**Homo sapiens TRIM23 (E3 ubiquitin-protein ligase TRIM23) [P36406]**

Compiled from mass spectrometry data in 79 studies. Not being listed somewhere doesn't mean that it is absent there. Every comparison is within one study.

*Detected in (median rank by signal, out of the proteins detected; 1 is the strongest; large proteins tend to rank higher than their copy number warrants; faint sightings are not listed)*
- skin organoid epidermis | no. 1400 of 7100 (1 study)
- adipose tissue mast cells | no. 940 of 3000 (1 study)
- NUGC-4 cells | no. 910 of 2300 (1 study)
- HSC-6 cells | no. 1100 of 3200 (1 study)
- memory T cells | no. 1500 of 5500 (1 study)
- MKN45 cells | no. 1000 of 2400 (1 study)
- HepaRG cells | no. 1000 of 2400 (1 study)
- iPSC-derived neurons | no. 1900 of 7500 (2 studies, 1600 to 2200)
- skin mast cells | no. 1200 of 2900 (1 study)
- WaGa cells (Homo sapiens with Merkel cell polyomavirus) | no. 1500 of 4200 (1 study)
- blood | no. 1400 of 3400 (1 study)
- IMR-90 cells | no. 2300 of 7500 (1 study)
- SCC-25 cells | no. 1600 of 3300 (1 study)
- organotypic epidermis | no. 2300 of 6700 (1 study)
- MOLT-4 cells | no. 2500 of 6100 (1 study)
- OMM2.5 cells | no. 1900 of 3400 (1 study)
- HPAC cells | no. 2700 of 6100 (1 study)
- naive T cells | no. 2700 of 5400 (1 study)
- imBMEP-A cells | no. 2200 of 3500 (1 study)
- Panc 10.05 cells | no. 2800 of 5500 (1 study)
- AsPC-1 cells | no. 3200 of 6700 (1 study)
- bone marrow mesenchymal progenitor cells | no. 2300 of 3500 (1 study)
- microglia | no. 3400 of 7200 (1 study)
- EBC-1 cells | no. 3400 of 7100 (1 study)
- HFFF-TERT fibroblasts (Homo sapiens with human cytomegalovirus) | no. 3100 of 5800 (1 study)
- peripheral blood leukemia cells | no. 3100 of 5700 (2 studies)
- HCT116 cells | no. 3400 of 6500 (4 studies, 2700 to 6000)
- PC-3 cells | no. 3600 of 7500 (2 studies, 2200 to 5100)
- THP-1 macrophages | no. 3600 of 7100 (1 study)
- A549 cells | no. 4000 of 8400 (2 studies, 3100 to 4800)
- hepatocytes | no. 3100 of 5100 (1 study)
- HEK293T cells | no. 3700 of 7000 (3 studies, 1700 to 4600)
- THP-1 macrophages (Homo sapiens with Vaccinia virus) | no. 3800 of 7200 (1 study)
- A549-ACE2 cells | no. 3200 of 5100 (1 study)
- HEK293 cells | no. 3700 of 6900 (3 studies, 3600 to 5700)
- A549-ACE2 cells (Homo sapiens with Severe acute respiratory syndrome coronavirus 2) | no. 3300 of 5200 (1 study)
- COR-L24 cells | no. 4200 of 8500 (1 study)
- blastocyst | no. 3500 of 5800 (1 study)
- oral squamous cell carcinoma | no. 3100 of 4600 (1 study)
- germinal vesicle oocytes | no. 3600 of 6000 (1 study)
- JeKo-1 cells | no. 3500 of 5500 (1 study)
- skeletal muscle | no. 3400 of 5100 (1 study)
- SU.86.86 cells | no. 4200 of 7900 (1 study)
- HUVEC-CS cells | no. 3700 of 5900 (1 study)
- cultured cancer cells | no. 4400 of 8300 (1 study)
- jejunal enteroids | no. 4000 of 6700 (1 study)
- jejunal mucosa | no. 3900 of 6400 (1 study)
- HFFF-TERT fibroblasts (Homo sapiens with Vaccinia virus) | no. 3800 of 5800 (1 study)
- HFFF-TERT fibroblasts | no. 3800 of 5700 (1 study)
- 2-cell embryo | no. 4000 of 6100 (1 study)
- MIA PaCa-2 cells | no. 4100 of 6100 (1 study)
- VCaP cells | no. 4400 of 7100 (1 study)
- cardiac organoids | no. 4400 of 6600 (1 study)
- KYSE-270 cells | no. 4900 of 8300 (1 study)
- TT cells | no. 5100 of 8100 (1 study)
- Merkel cell carcinoma xenograft tumor (Homo sapiens with Mus musculus) | no. 6700 of 11000 (1 study)
- head and neck squamous cell carcinoma tumor | no. 6400 of 9200 (1 study)

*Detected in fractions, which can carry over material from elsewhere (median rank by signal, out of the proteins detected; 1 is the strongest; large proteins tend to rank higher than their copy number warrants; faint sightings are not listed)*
- U2OS cells, mitochondrial membranes | no. 1000 of 3600 (1 study)

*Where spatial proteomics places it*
- cytoplasm | MRC-5 cells, fibroblasts
- plasma membrane (UniProt gives cytoplasm and endomembrane system) | MRC-5 cells, HFFF2 cells, HEK293 cells
- cytosol, including cytoskeleton | HCC827 cells, NCI-H322 cells

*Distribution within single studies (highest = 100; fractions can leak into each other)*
- MCF7 cells 100, LCC2 cells 99, SK-BR-3 cells 96, HCC70 cells 79, down to HCC1187 cells 41
- T47D cells 100, MCF7 cells 89, HCC38 cells 67, HCC1419 cells 67, down to CAL-51 cells 41
- SUM185PE cells 100, MDA-MB-231 cells 85, BT-549 cells 81, HCC1937 cells 76, down to HCC2157 cells 43
- HPAC cells 100, Panc 10.05 cells 86, PANC-1 cells 84, AsPC-1 cells 78, down to SW1990 cells 9

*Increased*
- adrenocortical tumour vs normal adrenal tissue [adrenal gland tissue from children]: 2.2-fold (n=32)
- term vs second trimester gestation [extracellular vesicles isolated from human amniotic fluid]: 1.8-fold (n=6)
- alpha variant SARS-CoV-2 (7 days) vs not infected [human Calu-3 lung adenocarcinoma cells]: 1.3-fold (n=3)
- CerS6-Flag lacking DxRSDxE motif (Δ338-344) transfection vs empty vector [human HEK293T cells]: 7.2-fold (n=4)
- MG132 (from 2 h after infection) vs no MG132, in vaccinia virus infection at 12 h [human HFFF-TERT fibroblasts]: 1.7-fold (n=3)
- Inflachromene (5 days) vs untreated [proliferative early-passage human IMR90 lung fibroblasts]: quantified only in Inflachromene (n=3)
- day 8 vs day 0 of neuronal differentiation [H9 human embryonic stem cells differentiating into induced neurons by NGN2 induction]: 1.4-fold (n=2)
- day 10 vs day 0 of neuronal differentiation [H9 human embryonic stem cells differentiating into induced neurons by NGN2 induction]: 1.7-fold (n=2)
- day 12 vs day 0 of neuronal differentiation [H9 human embryonic stem cells differentiating into induced neurons by NGN2 induction]: 2.1-fold (n=2)
- day 13 of differentiation vs day 0 iPSCs [human Ff-I01 iPSCs differentiated into hepatocyte-like cells in 2D culture]: 1.8-fold (n=3)
- day 17 of differentiation vs day 0 iPSCs [human Ff-I01 iPSCs differentiated into hepatocyte-like cells in 2D culture]: 3.6-fold (n=2)
- day 21 of differentiation vs day 0 iPSCs [human Ff-I01 iPSCs differentiated into hepatocyte-like cells in 2D culture]: 2.8-fold (n=3)
- PMA vs untreated, in SNORD91A-inactivated cells [human K562 cells with SNORD91A gene inactivated]: 1.9-fold (n=4)
- day 59 duct-like organoids vs day 13 pancreatic progenitors [pancreatic cells differentiated in vitro from human embryonic stem cell line HUES8]: 1.9-fold (n=3)
- stage T2-T3 grade 3 vs stage Ta grade 1 tumours [urothelial bladder cancer tissue from patients]: 4-fold (n=6)

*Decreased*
- riboflavin-deficient vs 1 µM riboflavin medium, 144 h [human A375 melanoma cells]: 1.7-fold (n=5)
- adipogenic differentiation (14 days) vs undifferentiated [human bone marrow-derived mesenchymal stromal cells expanded in culture]: 2.3-fold (n=5)
- doxycycline-induced SPG7 E409Q vs uninduced (DMSO) [human HEK cells with inducible His-tagged SPG7]: 2.6-fold (n=5)
- hepatocellular carcinoma tumor vs adjacent non-tumor tissue [liver tissue from patients with hepatocellular carcinoma]: 2.2-fold (n=124)
- compound T (48 h) vs DMSO [human LNCaP cells]: 1.6-fold (n=3)
- crenolanib plus HPI-1 combination vs DMSO control [human MOLM-14 acute myeloid leukemia cells]: 1.5-fold (n=3)
- 10 µM TBBPS vs DMSO (8 days) [in vitro differentiated human SGBS adipocytes]: 1.6-fold (n=4)
- 10 µM TCBPS vs DMSO (8 days) [in vitro differentiated human SGBS adipocytes]: 1.8-fold (n=4)
- differentiation for 10 days vs undifferentiated, wild type [human SH-SY5Y neuroblastoma cells]: 2.3-fold (n=3)
- DOT1L inhibitor plus EZH2 inhibitor vs DMSO [human SU-DHL-6 diffuse large B cell lymphoma cells]: 4-fold (n=4)
- reconditioning with whole blood vs decellularized [tissue-engineered human veins]: 1.9-fold (n=15)

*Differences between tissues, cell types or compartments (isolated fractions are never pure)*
- nucleus vs cytosol, resting cells [Homo sapiens CD4+ T cells]: 2.8-fold lower (n=3)
- membrane/organelle fraction vs cytosol, resting cells [Homo sapiens CD4+ T cells]: 1.4-fold lower (n=3)
- SCC-25 cells vs HSC-6 cells [Homo sapiens]: 1.6-fold lower (n=3)
- small extracellular vesicles vs cell lysate [human SW480 colorectal cancer cells]: quantified only in SW480 sEV (n=3)
- large extracellular vesicles vs cell lysate [human SW480 colorectal cancer cells]: quantified only in SW480 lEV (n=3)
- small extracellular vesicles vs cell lysate [human SW620 colorectal cancer cells]: quantified only in SW620 sEV (n=3)
- large extracellular vesicles vs cell lysate [human SW620 colorectal cancer cells]: quantified only in SW620 lEV (n=3)
- small membrane-bound remnants vs cell lysate [human SW620 colorectal cancer cells]: quantified only in SW620 sMB-R (n=3)